# Plasmodium falciparum PfRh5-HA pull-down after DSP crosslinking of schizonts

PfRh5 binds the red blood cell receptor basigin and is an essential invasion ligand of Plasmodium falciparum. It forms the RCR complex with CyRPA and PfRipr. Schizonts were freed from erythrocytes with saponin and crosslinked with the cleavable reagent DSP. HA-tagged PfRh5 was then captured with anti-HA beads and compared with crosslinked untagged 3D7 parasites.

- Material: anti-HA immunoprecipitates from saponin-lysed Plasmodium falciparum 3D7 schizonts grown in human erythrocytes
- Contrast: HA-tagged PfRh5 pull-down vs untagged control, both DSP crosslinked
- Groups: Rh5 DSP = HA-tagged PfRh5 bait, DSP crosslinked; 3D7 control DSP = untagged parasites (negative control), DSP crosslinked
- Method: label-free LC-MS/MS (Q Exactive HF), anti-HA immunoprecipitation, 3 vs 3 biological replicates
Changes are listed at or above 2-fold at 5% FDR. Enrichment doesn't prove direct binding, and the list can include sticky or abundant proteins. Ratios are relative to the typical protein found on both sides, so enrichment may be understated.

Of 396 proteins compared, 19 were enriched.

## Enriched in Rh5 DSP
Reticulocyte-binding protein homolog 5 (RH5): 3100×; Endoplasmic reticulum chaperone GRP170 (PF3D7_1344200): 58×; Merozoite surface protein 1 (MSP1): 21×; Merozoite surface protein 7 (PF3D7_1335100): 20×; Endoplasmic reticulum chaperone BIP (PF3D7_0917900): 9×; Sortilin (PF3D7_1451800): 6.2×; Thioredoxin-related protein, putative (PF3D7_1352500): 5.3×; Endoplasmic reticulum-resident calcium binding protein (ERC): 5.1×; DnaJ homolog subfamily C member 16 (PF3D7_1108700): 3.7×; Choline/ethanolaminephosphotransferase, putative (PF3D7_0628300.1): 2.7×; Heat shock protein 70 (PF3D7_1134000): 2.3×; High molecular weight rhoptry protein 2 (RhopH2): 2.2×.

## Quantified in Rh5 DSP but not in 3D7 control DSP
Cysteine-rich protective antigen (CyRPA): 3/3 replicates; Apical membrane antigen 1 (PF3D7_1133400): 3/3 replicates; Thrombospondin-related apical membrane protein (PF3D7_1218000): 3/3 replicates; Cysteine-rich small secreted protein CSS, putative (PF3D7_1404700): 3/3 replicates; Dipeptidyl aminopeptidase 1 (DPAP1): 3/3 replicates; Transaldolase (TALDO1) from Homo sapiens: 3/3 replicates; Protein disulfide-isomerase (PF3D7_1472600): 3/3 replicates.

CyRPA, PfPTRAMP and PfCSS are detected only in the PfRh5 pull-down, which supports a larger assembly that includes the PTRAMP–CSS pair.